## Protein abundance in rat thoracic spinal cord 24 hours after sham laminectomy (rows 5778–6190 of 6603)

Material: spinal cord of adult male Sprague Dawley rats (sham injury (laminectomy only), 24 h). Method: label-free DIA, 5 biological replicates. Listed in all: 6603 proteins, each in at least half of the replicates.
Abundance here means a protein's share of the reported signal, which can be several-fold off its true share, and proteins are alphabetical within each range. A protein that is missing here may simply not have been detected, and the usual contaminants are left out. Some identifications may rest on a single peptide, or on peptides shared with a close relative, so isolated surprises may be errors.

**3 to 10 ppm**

Abcb5
Abcd1
Ablim3
Acp3
Adam15
Adcy6
Anapc2
Ankrd49
Apbb2
Arhgef10l
Asb1
Atp11c
B1WC88, UPF0729 protein C18orf32 homolog
Bccip
Bicd1
Bmp2k
Bnip2
Bst2
Cd55
Cd93
Cdk15
Cdk9
Cep104
Cfap410
Cgnl1
Cib1
Clec10a
Cpeb4
Ctcf
Cyp4a2/Cyp4a12/Cyp4a14
Cyp4f5
Cyth3
Dab2
Dnaaf9
Dph5
Ebpl
Eml3
ENSRNOG00000063109
Ercc1
Exosc4
Fbxl18l1
Fgd4
Fggy
Frmd4a
Frs3
Fyco1
Gdap2
Ggcx
Git2
Glt1d1
Gpt2
Gria1
Gtpbp3
Hace1
Heph
Ift140
Ift25
Igf1r
Ints13
Iqsec2
Irf2bpl
Irs2
Kcnq2
L3hypdh
Lbp
Lmbrd2
Lrch4
Lrrc1
Magee1
Maneal
Map2k3
Map4k3
Mbd2
Mdga2
Metap1d
Mgat2
Mknk1
Morf4l1
Mrps10
Mtg1
Mtm1
Mtmr3
Ndfip2
Necab1
Nhp2
Nos3
Nup35
Osbpl7
Osgepl1
Pak5
Pcdha4
Pcmtd1
Pdgfra
Plekha2
Plxnc1
Pml
Polr2g
Polr2j
Pom121
Pomk
Prrt2
Ptrhd1
Pycard
Qrich1
Rbm22
Rbm26
Rfc3
Rgma
Rhbdd1
Rnf149
Rngtt
Rpa1
Rrm1
Rtl8a
Scn3b
Sec61gl2
Sema4f
Sema5a
Serinc1
Sh3bp4
Sh3bp5l
Shank2
Shc3
Slc25a21
Slc29a3
Slco1c1
Smpdl3b
Smtn
Smurf2
Spred1
Stard3
Stk32a
Timmdc1
Tspan31
Tut7
Tyw5
Ulk1
Ulk3
Usp53
Uxs1
Vamp5
Vhl
Vwa5b2
Wdr24
Wdr59
Wipf1
Yif1a
Ylpm1
Zfp706
Zfyve21

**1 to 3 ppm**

AABR07031972.1
AABR07034438.1
Aadat
Abi3bp
Abl1
Abtb2
Acbd4
Ace
Acsm5
Acvr1
Adgra2
Aftph
Anapc10
Ankle2
Ankrd34b
Ano3
Ano4
Ap4s1
Apaf1
Armcx1
Asphd2
Astn2
Atg101
Atg12
Atg4c
Atp23
B3galt6
Bbs9
Begain
Brat1
Btaf1
C9h2orf69
Cabp1
Camk2n1
Ccdc28a
Ccdc50
Cd14
Cdh10
Cfb
Chchd4
Chd1
Cmc1
Cmtm4
Col23a1
Col5a3
Col6a6
Colec12
Cstf2
Ctr9
Cul7
Cyb5d2
Dact3
Def8
Depdc7
Dolk
Dph2
Dusp22
ENSRNOG00000063112
ENSRNOG00000066432
ENSRNOG00000067512
Eogt
Erg28
Eri1
Exosc3
Exosc5
Fam151a
Fam20b
Fam219a
Fam50a
Fam8a1
Fbn2
Fbxo42
Fes
Fgr
Flcn
Fndc10
Fuca2
Fxyd6
Fzr1
Gabpa
Galnt17
Gas6
Gas7
Gatb
Gigyf1
Gldc
Gne
Golm2
Grin2b
Grip1
Grk5
Gtf3c5
Hdac4
Hhip
Hlcs
Homer3
Hrg
Hus1
Ift46
Ift74
Ikbkb
Ilkap
Inhca
Inpp4b
Itgb1bp1
Itgb3
Jtb
Kat7
Kcnh2
Kcnj6
Kirrel3
Kit
Klhl4
Lacc1
Leprot
Lifr
Lig4
Lox
Lrrc4
Ltbp4
Maco1
Macroh2a2
Mapk14
Megf10
Mettl22
Mfap1al1
Mgat1
Mib2
Mroh1
Mrpl34
Mrpl35
Mrpl42
Msh2
Mt-atp6
Mtif3
Mtpap
Mtus2
Myo1f
Naa30
Nhlrc1
Nkrf
Nnmt
Notch2
Np4
Npr1
Nrip2
Nsun4
Nt5c
Nt5m
Ntrk1
Nup58
Osbpl10
P20759, Ig gamma-1 chain C region
Pacc1
Panx2
Pcdhga5
Pcnx3
Pet100
Pex13
Phactr4
Phlda3
Pigm
Pigw
Pja1
Plekha3
Plekha5
Plppr3
Pltp
Polr1d
Pomt1
Ppfibp2
Prg4
Prkab1
Prkch
Prorp
Ptgs1
Pwp1
Pxdn
Pxmp4
Q505I4, UPF0235 protein C15orf40 homolog
Q6AXM9, RNA ligase 1
Qpct
Rab3il1
Rasal1
Rassf8
Raver1
Rbm17
Rbms2
Rbms3
Rcn3
Rgs20
Ric1
Rnf130
Rpap3
S100a9
Sbno1
Sema4c
Sema6d
Senp3
Shank3
Shpk
Slc22a4
Slc22a8
Slc25a35
Slc30a7
Slc4a1ap
Slc5a7
Slc6a7
Slc7a6os
Slc9a8
Slco1a4
Slco3a1
Slfn5
Smarca4
Smg8
Smpd4
Snrk
Snx19
Snx29
Snx33
Spryd3
Srd5a1
Srsf11
St3gal5
Stag2
Strbp
Syne3
Synpo
Tacc2
Tango6
Tcof1
Tdp2
Thbd
Thg1l
Tlcd1
Tmem132e
Tmem143
Tmem229a
Tmem87b
Tmub1
Tnfaip8l2
Tnks
Tpcn1
Tpd52l1
Trabd
Trappc6a
Trex1
Tsen15
Ttc9b
Ttll1
Ubac2
Ube2g2
Vav1
Vezt
Wdr18
Wdr19
Wsb2
Wwp2
Xrcc1
Yrdc
Zdhhc3
Zhx2
Zrsr2